PIP2 36:2

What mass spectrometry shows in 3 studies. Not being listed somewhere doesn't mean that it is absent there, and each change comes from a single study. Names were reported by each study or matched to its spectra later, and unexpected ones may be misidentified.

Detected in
  A549-ACE2 cells (Homo sapiens)  1 study
  brain (Mus musculus)  1 study
  colon (Mus musculus)  1 study
  heart (Mus musculus)  1 study
  kidney (Mus musculus)  1 study
  liver (Mus musculus)  1 study
  lung (Mus musculus)  1 study
  pancreas (Mus musculus)  1 study
  skeletal muscle (Mus musculus)  1 study
  small intestine (Mus musculus)  1 study
  spleen (Mus musculus)  1 study
  stomach (Mus musculus)  1 study
  embryonic fibroblasts (Mus musculus)  1 study
  cerebral cortex (Mus musculus)  1 study
  embryonic brain hemisphere (Mus musculus)  1 study

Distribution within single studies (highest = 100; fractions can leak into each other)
  Mus musculus: small intestine 100, kidney 58, stomach 50, brain 41, down to testis 1

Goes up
  embryonic brain cortex of C57BL/6N mice | Mboat7 knockout vs heterozygous, at E11.5 | 4.2× (n=3)
  embryonic brain cortex of C57BL/6N mice | Mboat7 knockout vs heterozygous, at E12.5 | 3.6× (n=3)
  embryonic brain cortex of C57BL/6N mice | neural-specific (Sox1-Cre) Mboat7 knockout vs Sox1-Cre heterozygous, at E12.5 | 2.8× (n=4)
  embryonic brain cortex of C57BL/6N mice | Mboat7 knockout vs heterozygous, at E13.5 | 4.4× (n=6); this study has 2 more such comparisons
  immortalized mouse embryonic fibroblasts | LPIAT1 knockout vs wild type | 3× (n=8)

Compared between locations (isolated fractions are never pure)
  Mus musculus | white adipose tissue vs liver | 17× lower (n=3)